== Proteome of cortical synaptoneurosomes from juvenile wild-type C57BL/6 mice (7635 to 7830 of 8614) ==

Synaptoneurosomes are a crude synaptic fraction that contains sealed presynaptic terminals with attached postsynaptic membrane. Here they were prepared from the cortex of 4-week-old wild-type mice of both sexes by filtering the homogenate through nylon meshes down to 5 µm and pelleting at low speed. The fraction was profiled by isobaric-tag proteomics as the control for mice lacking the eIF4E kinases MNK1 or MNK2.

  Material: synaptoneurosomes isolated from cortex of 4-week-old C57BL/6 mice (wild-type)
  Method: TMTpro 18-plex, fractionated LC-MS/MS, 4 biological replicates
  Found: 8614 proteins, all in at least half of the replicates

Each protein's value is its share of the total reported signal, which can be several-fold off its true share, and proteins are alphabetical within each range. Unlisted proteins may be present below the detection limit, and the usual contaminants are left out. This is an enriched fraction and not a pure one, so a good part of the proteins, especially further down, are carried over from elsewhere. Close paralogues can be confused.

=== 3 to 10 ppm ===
symbol	accession	description
1600014C10Rik	Q8WUR0	Protein C19orf12 homolog
Actr8	Q8R2S9	Actin-related protein 8
Adgra2	Q91ZV8	Adhesion G protein-coupled receptor A2
Adora2a	Q60613	Adenosine receptor A2a
Ambra1	A2AH22	Activating molecule in BECN1-regulated autophagy protein 1
Ankmy1	Q8C0W1	Ankyrin repeat and MYND domain-containing protein 1
Apob	E9Q414	Apolipoprotein B-100
Apoc3	P33622	Apolipoprotein C-III
Arhgap18	Q8K0Q5	Rho GTPase-activating protein 18
Asb6	Q91ZU1	Ankyrin repeat and SOCS box protein 6
Atn1	O35126	Atrophin-1
Atp13a4	Q5XF90	Probable cation-transporting ATPase 13A4
B3galnt1	Q920V1	UDP-GalNAc:beta-1,3-N-acetylgalactosaminyltransferase 1
Bccip	Q9CWI3	BRCA2 and CDKN1A-interacting protein
Bche	Q03311	Cholinesterase
C4b	P01029	Complement C4-B
Cacng7	P62956	Voltage-dependent calcium channel gamma-7 subunit
Cactin	Q9CS00	Splicing factor Cactin
Caly	Q9DCA7	Neuron-specific vesicular protein calcyon
Cant1	Q8VCF1	Soluble calcium-activated nucleotidase 1
Casp8	O89110	Caspase-8
Ccdc32	Q8BS39	Coiled-coil domain-containing protein 32
Cdk7	Q03147	Cyclin-dependent kinase 7
Cgref1	Q8R1U2	Cell growth regulator with EF hand domain protein 1
Cib1	Q9Z0F4	Calcium and integrin-binding protein 1
Cldn12	Q9ET43	Claudin-12
Cln8	Q9QUK3	Protein CLN8
Col25a1	Q99MQ5	Collagen alpha-1(XXV) chain
Cox14	Q8BH51	Cytochrome c oxidase assembly protein COX14
Cradd	O88843	Death domain-containing protein CRADD
Csrp2	P97314	Cysteine and glycine-rich protein 2
Cwc15	Q9JHS9	Spliceosome-associated protein CWC15 homolog
Dbr1	Q923B1	Lariat debranching enzyme
Dcun1d5	Q9CXV9	DCN1-like protein 5
Dennd1b	Q3U1T9	DENN domain-containing protein 1B
Dgcr8	Q9EQM6	Microprocessor complex subunit DGCR8
Dhtkd1	A2ATU0	2-oxoadipate dehydrogenase complex component E1
Dolpp1	Q9JMF7	Dolichyldiphosphatase 1
Ebag9	Q9D0V7	Receptor-binding cancer antigen expressed on SiSo cells
Eed	Q921E6	Polycomb protein EED
Efna3	O08545	Ephrin-A3
Egr3	P43300	Early growth response protein 3
Eif2ak3	Q9Z2B5	Eukaryotic translation initiation factor 2-alpha kinase 3
Emp2	O88662	Epithelial membrane protein 2
Ephx4	Q6IE26	Epoxide hydrolase 4
Ercc3	P49135	General transcription and DNA repair factor IIH helicase/translocase subunit XPB
Fadd	Q61160	FAS-associated death domain protein
Fam20c	Q5MJS3	Extracellular serine/threonine protein kinase FAM20C
Fam50a/Fam50b	Q9WV03	Protein FAM50A
Fem1b	Q9Z2G0	Protein fem-1 homolog B
Fgd2	Q8BY35	FYVE, RhoGEF and PH domain-containing protein 2
Frmd4b	Q920B0	FERM domain-containing protein 4B
Fstl4	Q5STE3	Follistatin-related protein 4
Fuca1	Q99LJ1	Tissue alpha-L-fucosidase
Fv1	P70213	Friend virus susceptibility protein 1
Gabrg1	Q9R0Y8	Gamma-aminobutyric acid receptor subunit gamma-1
Gbp11	A9YVJ5	Guanylate binding protein 11
Gla	P51569	Alpha-galactosidase A
Gm45062	E0CZ38	Predicted gene 45062
Gmeb2	P58929	Glucocorticoid modulatory element-binding protein 2
Gnptg	Q6S5C2	N-acetylglucosamine-1-phosphotransferase subunit gamma
Gpsm2	Q8VDU0	G-protein-signaling modulator 2
Grtp1	Q9D3N8	Growth hormone-regulated TBC protein 1
Gse1	Q3U3C9	Genetic suppressor element 1
Hdac9	Q99N13	Histone deacetylase 9
Heatr3	Q8BQM4	HEAT repeat-containing protein 3
Herpud2	Q9JJC9	Homocysteine-responsive endoplasmic reticulum-resident ubiquitin-like domain member 2 protein
Hif1an	Q8BLR9	Hypoxia-inducible factor 1-alpha inhibitor
Hmga2	P52927	High mobility group protein HMGI-C
Hs2st1	Q8R3H7	Heparan sulfate 2-O-sulfotransferase 1
Igfbp6	P47880	Insulin-like growth factor-binding protein 6
Ighm	P01872	Immunoglobulin heavy constant mu
Insyn1	Q8CD60	Inhibitory synaptic factor 1
Ints14	Q8R3P6	Integrator complex subunit 14
Irak1	Q62406	Interleukin-1 receptor-associated kinase 1
Itga4	Q00651	Integrin alpha-4
Itih4	A6X935	Inter alpha-trypsin inhibitor, heavy chain 4
Kat2a	Q9JHD2	Histone acetyltransferase KAT2A
Kcnk4	O88454	Potassium channel subfamily K member 4
Khnyn	Q80U38	Protein KHNYN
Klhdc4	Q921I2	Kelch domain-containing protein 4
Klhdc8b	Q9D2D9	Kelch domain-containing protein 8B
Klhl15	A2AAX3	Kelch-like protein 15
Lipa	Q9Z0M5	Lysosomal acid lipase/cholesteryl ester hydrolase
Lsr	Q99KG5	Lipolysis-stimulated lipoprotein receptor
Mad2l1bp	Q9DCX1	MAD2L1-binding protein
Mapk11	Q9WUI1	Mitogen-activated protein kinase 11
Mast2	Q60592	Microtubule-associated serine/threonine-protein kinase 2
Med1	Q925J9	Mediator of RNA polymerase II transcription subunit 1
Med12	A2AGH6	Mediator of RNA polymerase II transcription subunit 12
Med22	Q62276	Mediator of RNA polymerase II transcription subunit 22
Mef2d	Q63943	Myocyte-specific enhancer factor 2D
Metap1d	Q9CPW9	Methionine aminopeptidase 1D, mitochondrial
Minar2	Q8C4X7	Major intrinsically disordered NOTCH2-binding receptor 1-like homolog
Mkrn1	Q9QXP6	E3 ubiquitin-protein ligase makorin-1
Mllt11	P97783	Protein AF1q
Mpv17l	Q99MS3	Mpv17-like protein
Mthfs	Q9D110	5-formyltetrahydrofolate cyclo-ligase
Myo10	F8VQB6	Unconventional myosin-X
Mypop	Q8R4U1	Myb-related transcription factor, partner of profilin
Nalf1	Q8CCS2	NALCN channel auxiliary factor 1
Nat1	P50294	Arylamine N-acetyltransferase 1
Nbeal1	E9PYP2	Neurobeachin like 1
Nop9	Q8BMC4	Nucleolar protein 9
Notch1	Q01705	Neurogenic locus notch homolog protein 1
Ntan1	Q64311	Protein N-terminal asparagine amidohydrolase
Nup42	Q8CIC2	Nucleoporin NUP42
Ogfod3	Q9D136	2-oxoglutarate and iron-dependent oxygenase domain-containing protein 3
Orai2	Q8BH10	Protein orai-2
Osbpl5	Q9ER64	Oxysterol-binding protein-related protein 5
Pagr1a	Q99L02	PAXIP1-associated glutamate-rich protein 1A
Pde7b	Q9QXQ1	3',5'-cyclic-AMP phosphodiesterase 7B
Pex12	Q8VC48	Peroxisome assembly protein 12
Pfkfb4	Q6DTY7	6-phosphofructo-2-kinase/fructose-2,6-bisphosphatase 4
Phf10	Q9D8M7	PHD finger protein 10
Pigu	Q8K358	GPI-anchor transamidase component PIGU
Pik3ip1	Q7TMJ8	Phosphoinositide-3-kinase-interacting protein 1
Pla2g4a	P47713	Cytosolic phospholipase A2
Plcd4	Q8K3R3	1-phosphatidylinositol 4,5-bisphosphate phosphodiesterase delta-4
Plekhg3	Q4VAC9	Pleckstrin homology domain-containing family G member 3
Pnpla2	Q8BJ56	Patatin-like phospholipase domain-containing protein 2
Pradc1	Q9D9N8	Protease-associated domain-containing protein 1
Prdm2	A2A7B5	PR domain zinc finger protein 2
Qtrt2	B8ZXI1	Queuine tRNA-ribosyltransferase accessory subunit 2
Rab3il1	Q8VDV3	Guanine nucleotide exchange factor for Rab-3A
Rab5if	Q9CQT9	GEL complex subunit OPTI
Ranbp17	Q99NF8	Ran-binding protein 17
Rbm19	Q8R3C6	Probable RNA-binding protein 19
Rc3h2	P0C090	Roquin-2
Rgs4	O08899	Regulator of G-protein signaling 4
Rif1	Q6PR54	Telomere-associated protein RIF1
Rit1	P70426	GTP-binding protein Rit1
Rnaseh2a	Q9CWY8	Ribonuclease H2 subunit A
Rnf146	Q9CZW6	E3 ubiquitin-protein ligase RNF146
S100a11	P50543	Protein S100-A11
Satb2	Q8VI24	DNA-binding protein SATB2
Scara3	Q8C850	Scavenger receptor class A member 3
Sema3a	O08665	Semaphorin-3A
Senp3	Q9EP97	Sentrin-specific protease 3
Serf2	P84102	Small EDRK-rich factor 2
Sgce	O70258	Epsilon-sarcoglycan
Sgcz	Q8BX51	Zeta-sarcoglycan
Sipa1	P46062	Signal-induced proliferation-associated protein 1
Slc25a26	Q5U680	Mitochondrial S-adenosylmethionine carrier protein
Slc45a4	Q0P5V9	Solute carrier family 45 member 4
Slc49a4	Q8BFQ6	Solute carrier family 49 member 4
Slc6a13	P31649	Sodium- and chloride-dependent GABA transporter 2
Slco1a6	Q99J94	Solute carrier organic anion transporter family member 1A6
Slco2b1	Q8BXB6	Solute carrier organic anion transporter family member 2B1
Smoc1	Q8BLY1	SPARC-related modular calcium-binding protein 1
Snn	P61807	Stannin
Snx8	Q8CFD4	Sorting nexin-8
Spout1	Q3UHX9	28S rRNA (uridine-N(3))-methyltransferase
Srcap	A0A087WNX7	Snf2-related CREBBP activator protein
Ss18	Q62280	Protein SSXT
Stard3nl	Q9DCI3	STARD3 N-terminal-like protein
Stat6	P52633	Signal transducer and transcription activator 6
Sting1	Q3TBT3	Stimulator of interferon genes protein
Stxbp4	Q9WV89	Syntaxin-binding protein 4
Tacr1	P30548	Substance-P receptor
Taf10	Q8K0H5	Transcription initiation factor TFIID subunit 10
Tasor2	Q5DTT3	Protein TASOR 2
Tbc1d8	Q9Z1A9	TBC1 domain family member 8
Tef	Q9JLC6	Thyrotroph embryonic factor
Tes	P47226	Testin
Tgfb1i1	Q62219	Transforming growth factor beta-1-induced transcript 1 protein
Thada	A8C756	tRNA (32-2'-O)-methyltransferase regulator THADA
Thbd	P15306	Thrombomodulin
Tmed3	Q78IS1	Transmembrane emp24 domain-containing protein 3
Tmem115	Q9WUH1	Transmembrane protein 115
Tmem120a	Q8C1E7	Transmembrane protein 120A
Tmem131	O70472	Transmembrane protein 131
Tmem141	A2AJB2	Transmembrane protein 141
Tmem185b/Tmem185a	Q8R3R5	Transmembrane protein 185B
Tmem248	Q3TBN1	Transmembrane protein 248
Tmem38b	Q9DAV9	Trimeric intracellular cation channel type B
Tmem41b	Q8K1A5	Transmembrane protein 41B
Tmem59l	Q7TNI2	Transmembrane protein 59-like
Tmem97	Q8VD00	Sigma intracellular receptor 2
Tmlhe	Q91ZE0	Trimethyllysine dioxygenase, mitochondrial
Tnfaip3	Q60769	Tumor necrosis factor alpha-induced protein 3
Trim24	Q64127	Transcription intermediary factor 1-alpha
Trit1	Q80UN9	tRNA dimethylallyltransferase
Trmt61a	Q80XC2	tRNA (adenine(58)-N(1))-methyltransferase catalytic subunit TRMT61A
Ttc14	Q9CSP9	Tetratricopeptide repeat protein 14
Txndc16	Q7TN22	Thioredoxin domain-containing protein 16
U2af1l4	Q8BGJ9	Splicing factor U2AF 26 kDa subunit
Ube2q2	Q8K2Z8	Ubiquitin-conjugating enzyme E2 Q2
Uhmk1	P97343	Serine/threonine-protein kinase Kist
Wdcp	Q6NV72	WD repeat and coiled-coil-containing protein
Zbtb38	F6Z595	Zinc finger and BTB domain-containing protein 38
Zbtb7a	O88939	Zinc finger and BTB domain-containing protein 7A
Zfand5	O88878	AN1-type zinc finger protein 5
Zfp91	Q62511	E3 ubiquitin-protein ligase ZFP91
Zfx/Znf711/Zfy2/…	P17012	Zinc finger X-chromosomal protein
Znf428	Q8C1M2	Zinc finger protein 428